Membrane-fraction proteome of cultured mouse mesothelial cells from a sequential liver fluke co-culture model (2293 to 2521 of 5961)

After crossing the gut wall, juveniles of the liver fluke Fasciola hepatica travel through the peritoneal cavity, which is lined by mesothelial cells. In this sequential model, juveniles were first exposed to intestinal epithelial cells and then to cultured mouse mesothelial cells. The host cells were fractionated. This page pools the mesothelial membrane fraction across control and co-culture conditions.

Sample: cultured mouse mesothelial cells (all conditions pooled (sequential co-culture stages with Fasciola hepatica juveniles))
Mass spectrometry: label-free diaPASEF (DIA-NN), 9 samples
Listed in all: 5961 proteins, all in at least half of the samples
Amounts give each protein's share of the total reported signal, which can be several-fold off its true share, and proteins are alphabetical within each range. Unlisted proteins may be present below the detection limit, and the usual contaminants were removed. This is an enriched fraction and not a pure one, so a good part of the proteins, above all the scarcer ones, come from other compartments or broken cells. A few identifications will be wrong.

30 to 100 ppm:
gene	description	usual_location
Abcb5	ATP-binding cassette sub-family B member 5	cell membrane
Acbd3	Golgi resident protein GCP60	Golgi and mitochondrion
Actl6a	Actin-like protein 6A	nucleus
Actr1a	Alpha-centractin	cytoplasm and cytoskeleton
Adam9	Disintegrin and metalloproteinase domain-containing protein 9	cell membrane
Afdn	Afadin	cell junction and adherens junction
Akap8	A-kinase anchor protein 8	nucleus and nucleolus
Aldh16a1	Aldehyde dehydrogenase family 16 member A1	
Anln	Anillin	nucleus and cytoplasm
Anxa7	Annexin A7	
Ap1s2	AP-1 complex subunit sigma-2	Golgi and cytoplasmic vesicle membrane
Arhgap31	Rho GTPase-activating protein 31	cell projection and lamellipodium
Arl10	ADP-ribosylation factor-like protein 10	
Arl15	ADP-ribosylation factor-like protein 15	
B4galt7	Beta-1,4-galactosyltransferase 7	Golgi
Babam2	BRISC and BRCA1-A complex member 2	cytoplasm and nucleus
Bag3	BAG family molecular chaperone regulator 3	nucleus and cytoplasm
Bet1	BET1 homolog	endoplasmic reticulum and Golgi
Btf3l4	Transcription factor BTF3 homolog 4	
C2cd5	C2 domain-containing protein 5	cytoplasmic vesicle membrane and cytoplasm
Capns1	Calpain small subunit 1	cytoplasm and cell membrane
Ccdc47	PAT complex subunit CCDC47	endoplasmic reticulum and rough endoplasmic reticulum membrane
Ccny	Cyclin-Y	cell membrane
Cd276	CD276 antigen	membrane
Cd2ap	CD2-associated protein	cytoplasm and cytoskeleton
Cd81	CD81 antigen	cell membrane and basolateral cell membrane
Cdc16	Cell division cycle protein 16 homolog	
Cdc40	Pre-mRNA-processing factor 17	nucleus
Cdk2	Cyclin-dependent kinase 2	cytoplasm and cytoskeleton
Ces2c	Acylcarnitine hydrolase	microsome and endoplasmic reticulum
Chd4	Chromodomain-helicase-DNA-binding protein 4	nucleus and cytoplasm
Cirbp	Cold-inducible RNA-binding protein	nucleus and nucleoplasm
Coil	Coilin	nucleus and cajal body
Col12a1	Collagen alpha-1(XII) chain	secreted and extracellular space
Col5a2	Collagen alpha-2(V) chain	secreted and extracellular space
Cox6a1	Cytochrome c oxidase subunit 6A1, mitochondrial	mitochondrion
Cox7a2l	Cytochrome c oxidase subunit 7A2-like, mitochondrial	mitochondrion
Cpsf4	Cleavage and polyadenylation specificity factor subunit 4	nucleus
Crat	Carnitine O-acetyltransferase	endoplasmic reticulum and peroxisome
Csnk1a1	Casein kinase I isoform alpha	cytoplasm and cytoskeleton
Cstf2t	Cleavage stimulation factor subunit 2 tau variant	nucleus
Ctbp1	C-terminal-binding protein 1	cytoplasm and nucleus
Ctbp2	C-terminal-binding protein 2	nucleus and synapse
Ctps2	CTP synthase 2	
Cul2	Cullin-2	nucleus
Cul5	Cullin-5	nucleus
Cyfip2/Cyfip1	Cytoplasmic FMR1-interacting protein 2	cytoplasm and nucleus
Cyp3a13	Cytochrome P450 3A13	endoplasmic reticulum and microsome membrane
Dcaf13	DDB1- and CUL4-associated factor 13	nucleus and nucleolus
Dcun1d5	DCN1-like protein 5	nucleus and cytoplasm
Ddr1/Ddr2	Epithelial discoidin domain-containing receptor 1	cell membrane
Ddrgk1	DDRGK domain-containing protein 1	endoplasmic reticulum
Dnajc16	DnaJ homolog subfamily C member 16	endoplasmic reticulum
Dnajc7	DnaJ homolog subfamily C member 7	cytoplasm and nucleus
Dnmt1	DNA (cytosine-5)-methyltransferase 1	nucleus and cytoplasm
Drg1	Developmentally-regulated GTP-binding protein 1	nucleus and cytoplasm
Dsp	Desmoplakin	cell junction and desmosome
Eci1	Enoyl-CoA delta isomerase 1, mitochondrial	mitochondrion
Eef1e1	Eukaryotic translation elongation factor 1 epsilon-1	cytoplasm and nucleus
Efr3a	Protein EFR3 homolog A	cell membrane and cytoplasm
Ehmt1	Histone-lysine N-methyltransferase EHMT1	nucleus and chromosome
Ehmt2	Histone-lysine N-methyltransferase EHMT2	nucleus and chromosome
Eif1/Eif1b	Eukaryotic translation initiation factor 1	cytoplasm
Eif4h	Eukaryotic translation initiation factor 4H	cytoplasm and perinuclear region
Elp3	Elongator complex protein 3	cytoplasm and nucleus
Enah	Protein enabled homolog	cytoplasm and cytoskeleton
Erbin	Erbin	cell junction and hemidesmosome
Ern1	Serine/threonine-protein kinase/endoribonuclease IRE1	endoplasmic reticulum
Ero1b	ERO1-like protein beta	endoplasmic reticulum
Exoc4	Exocyst complex component 4	midbody and midbody ring
Fam3c	Protein FAM3C	secreted and cytoplasmic vesicle
Fgfr1op2	FGFR1 oncogene partner 2 homolog	cytoplasm
Fkbp5	Peptidyl-prolyl cis-trans isomerase FKBP5	cytoplasm and nucleus
Flrt3	Leucine-rich repeat transmembrane protein FLRT3	cell membrane and presynaptic cell membrane
Folh1	Glutamate carboxypeptidase 2	cell membrane
Fxr2	RNA-binding protein FXR2	cytoplasm and cytoplasmic ribonucleoprotein granule
Galns	N-acetylgalactosamine-6-sulfatase	lysosome
Galnt1	Polypeptide N-acetylgalactosaminyltransferase 1	Golgi and secreted
Gatad2a	Transcriptional repressor p66 alpha	nucleus and chromosome
Gdi1	Rab GDP dissociation inhibitor alpha	cytoplasm and Golgi
Gpaa1	GPI-anchor transamidase component GPAA1	endoplasmic reticulum
Gpat3	Glycerol-3-phosphate acyltransferase 3	endoplasmic reticulum
Gpc1	Glypican-1	cell membrane and endosome
Gtf2i	General transcription factor II-I	cytoplasm and nucleus
Hars1	Histidine--tRNA ligase, cytoplasmic	cytoplasm
Hebp1	Heme-binding protein 1	cytoplasm
Ifitm3	Interferon-induced transmembrane protein 3	cell membrane and late endosome membrane
Il1rap	Interleukin-1 receptor accessory protein	cell membrane and secreted
Ints11	Integrator complex subunit 11	nucleus and cytoplasm
IntS13	Integrator complex subunit 13	nucleus and cytoplasm
Isoc1	Isochorismatase domain-containing protein 1	
Kif2a	Kinesin-like protein KIF2A	cytoplasm and cytoskeleton
Kras	GTPase KRas	cell membrane and endomembrane system
Lancl1	Glutathione S-transferase LANCL1	cytoplasm and cell membrane
Larp1	La-related protein 1	cytoplasm and cytoplasmic granule
Lemd2	LEM domain-containing protein 2	nucleus and cytoplasm
Lmnb2	Lamin-B2	nucleus
Lmo7	LIM domain only 7	
Lrrc8d	Volume-regulated anion channel subunit LRRC8D	cell membrane and endoplasmic reticulum
Lypla1	Acyl-protein thioesterase 1	cytoplasm and cell membrane
Macf1	Microtubule-actin cross-linking factor 1, isoforms 1/2/3/4	cytoplasm and cytoskeleton
Mad1l1	Mitotic spindle assembly checkpoint protein MAD1	nucleus and chromosome
Maip1	m-AAA protease-interacting protein 1, mitochondrial	mitochondrion
Mamdc2	MAM domain-containing protein 2	secreted and extracellular space
Mark2	Serine/threonine-protein kinase MARK2	cell membrane and lateral cell membrane
Mau2	MAU2 chromatid cohesion factor homolog	nucleus and nucleoplasm
Mcm3ap	Germinal-center associated nuclear protein	cytoplasm and nucleus
Mfap1a/Mfap1b	Microfibrillar-associated protein 1A	nucleus
Mfn1	Mitofusin-1	mitochondrion
Mmab	Corrinoid adenosyltransferase MMAB	mitochondrion
Mmp14	Matrix metalloproteinase-14	cell membrane and melanosome
Mphosph10	U3 small nucleolar ribonucleoprotein protein MPP10	nucleus and nucleolus
Mpv17	Mitochondrial inner membrane protein Mpv17	mitochondrion
Mrfap1	MORF4 family-associated protein 1	nucleus and cytoplasm
Mrps12	Small ribosomal subunit protein uS12m	mitochondrion
Mrps15	Small ribosomal subunit protein uS15m	mitochondrion
Mrps18c	Small ribosomal subunit protein bS18m	mitochondrion
Myh14	Myosin-14	
Myo5a	Unconventional myosin-Va	
Naa25	N-alpha-acetyltransferase 25, NatB auxiliary subunit	cytoplasm
Naglu	Alpha-N-acetylglucosaminidase	
Nbas	Neuroblastoma amplified sequence	
Ncoa5	Nuclear receptor coactivator 5	nucleus
Ndufa12	NADH dehydrogenase [ubiquinone] 1 alpha subcomplex subunit 12	mitochondrion
Ndufs4	NADH dehydrogenase [ubiquinone] iron-sulfur protein 4, mitochondrial	mitochondrion
Nelfcd	Negative elongation factor D	nucleus
Niban2	Protein Niban 2	cytoplasm and cytosol
Nif3l1	NIF3-like protein 1	cytoplasm and nucleus
Noa1	Nitric oxide-associated protein 1	mitochondrion
Noc4l	Nucleolar complex protein 4 homolog	nucleus and nucleolus
Nqo1	NAD(P)H dehydrogenase [quinone] 1	cytoplasm and cytosol
Nsun4	5-cytosine rRNA methyltransferase NSUN4	mitochondrion
Nubpl	Iron-sulfur cluster transfer protein NUBPL	mitochondrion
Nudt8	Mitochondrial coenzyme A diphosphatase NUDT8	mitochondrion
Numb	Protein numb homolog	cell membrane and endosome membrane
Paip1	Polyadenylate-binding protein-interacting protein 1	cytoplasm
Pdhx	Pyruvate dehydrogenase protein X component, mitochondrial	mitochondrion
Pex11b	Peroxisomal membrane protein 11B	peroxisome
Pgm1	Phosphoglucomutase-1	cytoplasm
Phip	PH-interacting protein	nucleus
Pisd	Phosphatidylserine decarboxylase proenzyme, mitochondrial	mitochondrion and cytoplasm
Pitpna	Phosphatidylinositol transfer protein alpha isoform	cytoplasm and nucleus
Plgrkt	Plasminogen receptor (KT)	cell membrane
Pno1	RNA-binding protein PNO1	nucleus and nucleolus
Polr2b	DNA-directed RNA polymerase II subunit RPB2	nucleus
Pom121	Nuclear envelope pore membrane protein POM 121	nucleus and nuclear pore complex
Ppat	Amidophosphoribosyltransferase	
Ppp1r3f	Protein phosphatase 1 regulatory subunit 3F	membrane
Ppp2r5d	Serine/threonine-protein phosphatase 2A 56 kDa regulatory subunit	
Ppt2	Lysosomal thioesterase PPT2	lysosome
Prrc2c	Protein PRRC2C	cytoplasm and stress granule
Ptcd1	Pentatricopeptide repeat-containing protein 1, mitochondrial	mitochondrion
Ptma	Prothymosin alpha	nucleus
Ptp4a2	Protein tyrosine phosphatase type IVA 2	cell membrane and early endosome
Ptpn11	Tyrosine-protein phosphatase non-receptor type 11	cytoplasm
Ptpn2	Tyrosine-protein phosphatase non-receptor type 2	endoplasmic reticulum and nucleus
Purb	Transcriptional regulator protein Pur-beta	nucleus
Pym1	Partner of Y14 and mago	cytoplasm and nucleus
Qsox2	Sulfhydryl oxidase 2	membrane
Rab12	Ras-related protein Rab-12	recycling endosome membrane and lysosome
Rars2	Probable arginine--tRNA ligase, mitochondrial	mitochondrion
Rbbp5	Retinoblastoma-binding protein 5	nucleus
Rbm12	RNA-binding protein 12	nucleus
Rbm7	RNA-binding protein 7	nucleus and nucleoplasm
Rcbtb2	RCC1 and BTB domain-containing protein 2	cytoplasmic vesicle and secretory vesicle
Retreg2	Reticulophagy regulator 2	endoplasmic reticulum
Rfc4	Replication factor C subunit 4	nucleus
Rnh1	Ribonuclease inhibitor	cytoplasm and nucleus
Rnmt	mRNA cap guanine-N(7) methyltransferase	nucleus
Rpp30	Ribonuclease P protein subunit p30	nucleus and nucleolus
Rprd2	Regulation of nuclear pre-mRNA domain-containing protein 2	
Rsl24d1	Probable ribosome biogenesis protein RLP24	nucleus and nucleolus
Sap130	Histone deacetylase complex subunit SAP130	nucleus
Sardh	Sarcosine dehydrogenase, mitochondrial	mitochondrion
Sart3	Spliceosome associated factor 3, U4/U6 recycling protein	nucleus and nucleoplasm
Scd2/Scd1/Scd3	Stearoyl-CoA desaturase 2	endoplasmic reticulum and microsome membrane
Sec23ip	SEC23-interacting protein	cytoplasmic vesicle and copii-coated vesicle membrane
Sec24b	SEC24 homolog B, COPII coat complex component	
Sephs1	Selenide, water dikinase 1	cell membrane and nucleus
Sh3glb1	Endophilin-B1	cytoplasm and Golgi
Sh3pxd2b	SH3 and PX domain-containing protein 2B	cytoplasm and cell projection
Slc15a4	Solute carrier family 15 member 4	lysosome and endosome membrane
Slc27a4	Long-chain fatty acid transport protein 4	endoplasmic reticulum
Slc30a5	Proton-coupled zinc antiporter SLC30A5	Golgi and cytoplasmic vesicle
Slc33a1	Acetyl-coenzyme A transporter 1	endoplasmic reticulum
Slc35b1	Solute carrier family 35 member B1	endoplasmic reticulum
Slc37a4	Solute carrier family 37 (glucose-6-phosphate transporter), member 4	
Slx9	Ribosome biogenesis protein SLX9 homolog	nucleus and nucleolus
Smarca1/Smarca5	SWI/SNF-related matrix-associated actin-dependent regulator of chromatin subfamily A member 1	nucleus
Smarca5	SWI/SNF-related matrix-associated actin-dependent regulator of chromatin subfamily A member 5	nucleus and chromosome
Snap29	Synaptosomal-associated protein 29	cytoplasm and Golgi
Snx8	Sorting nexin-8	early endosome membrane
Sord	Sorbitol dehydrogenase	mitochondrion and cell projection
Spn	Leukosialin	membrane and cell projection
Srsf9	Serine/arginine-rich splicing factor 9	nucleus
Steap2	Metalloreductase STEAP2	cell membrane and endosome membrane
Stim2	Stromal interaction molecule 2	endoplasmic reticulum
Sympk	Symplekin	cytoplasm and cytoskeleton
Tcof1	Treacle protein	nucleus and nucleolus
Tead1	Transcriptional enhancer factor TEF-1	nucleus
Tfam	Transcription factor A, mitochondrial	mitochondrion and nucleus
Timm22	Mitochondrial import inner membrane translocase subunit Tim22	mitochondrion
Tjp2	Tight junction protein 2	cell junction and adherens junction
Tm9sf1	Transmembrane 9 superfamily member 1	lysosome and cytoplasmic vesicle
Tma7	Translation machinery-associated protein 7	
Tmbim6	Bax inhibitor 1	endoplasmic reticulum
Tmem41b	Transmembrane protein 41B	endoplasmic reticulum and endomembrane system
Tmem87a	Transmembrane protein 87A	cell membrane and Golgi
Tor1aip2	Torsin-1A-interacting protein 2	endoplasmic reticulum and nucleus
Tpp2	Tripeptidyl-peptidase 2	cytoplasm and nucleus
Tsn	Translin	cytoplasm and nucleus
Tspo	Translocator protein	mitochondrion and membrane
Txnl4a	Thioredoxin-like protein 4A	nucleus
Ube4a	Ubiquitin conjugation factor E4 A	cytoplasm
Ubqln1	Ubiquilin-1	nucleus and cytoplasm
Utp14a	U3 small nucleolar RNA-associated protein 14 homolog A	nucleus and nucleolus
Vasp	Vasodilator-stimulated phosphoprotein	cytoplasm and cytoskeleton
Virma	Protein virilizer homolog	nucleus and nucleoplasm
Vps4b	Vacuolar protein sorting-associated protein 4B	late endosome membrane
Wdr91	WD repeat-containing protein 91	early endosome membrane and late endosome membrane
Wipi2	WD repeat domain phosphoinositide-interacting protein 2	preautophagosomal structure membrane
Xpo4	Exportin-4	cytoplasm and nucleus
Xpo5	Exportin-5	nucleus and cytoplasm
Xpo7	Exportin-7	cytoplasm and nucleus
Zc3h13	Zinc finger CCCH domain-containing protein 13	nucleus and nucleoplasm
Zdhhc13	Palmitoyltransferase ZDHHC13	Golgi and cytoplasmic vesicle membrane
Zdhhc6	Palmitoyltransferase ZDHHC6	endoplasmic reticulum
Zfhx4	Zinc finger homeobox protein 4	nucleus
Zfpl1	Zinc finger protein-like 1	Golgi